**Particulate polar metabolites at the deep chlorophyll maximum versus the surface in the North Pacific Subtropical Gyre**

Suspended particles were collected on 0.2 µm filters from the surface and from the deep chlorophyll maximum (DCM) at stations across a cyclonic and anticyclonic eddy pair in the North Pacific Subtropical Gyre. The DCM is a subsurface layer, here roughly 100 m down, where phytoplankton receive little light but more nutrients than at the surface. Polar metabolites were quantified by targeted HILIC mass spectrometry in positive mode.

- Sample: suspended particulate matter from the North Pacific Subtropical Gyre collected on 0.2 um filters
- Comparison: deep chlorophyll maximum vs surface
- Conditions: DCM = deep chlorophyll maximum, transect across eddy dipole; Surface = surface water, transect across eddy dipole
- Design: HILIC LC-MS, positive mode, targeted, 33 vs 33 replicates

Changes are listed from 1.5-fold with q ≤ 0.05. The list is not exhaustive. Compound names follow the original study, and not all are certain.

Of 45 compounds tested, 11 were higher and 2 lower in “DCM” than in “Surface”.

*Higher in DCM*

| metabolite | fold change |
| --- | --- |
| 2-O-alpha-D-Glucosylglycerol | 4.5-fold |
| Arsenobetaine | 4-fold |
| Ectoine | 2.2-fold |
| Threonine | 1.9-fold |
| Trimethylamine N-oxide | 1.8-fold |
| Alanine | 1.7-fold |
| Arginine | 1.7-fold |
| Glycine | 1.6-fold |
| Homarine | 1.6-fold |
| Betaine | 1.5-fold |
| CAR 2:0 | 1.5-fold |

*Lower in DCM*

| metabolite | fold change |
| --- | --- |
| Methionine sulfoxide | 3.2-fold |
| Dimethylsulfoniopropionate | 2.2-fold |

Several compatible solutes increase at the DCM, led by 2-O-alpha-D-glucosylglycerol, an osmolyte made by marine cyanobacteria, together with arsenobetaine, ectoine, glycine betaine and homarine. DMSP and methionine sulfoxide are lower at depth, in line with DMSP production favoured by high light and with oxidative damage being greater near the surface. Values are per litre of seawater, so differences in particle biomass between the two layers also contribute.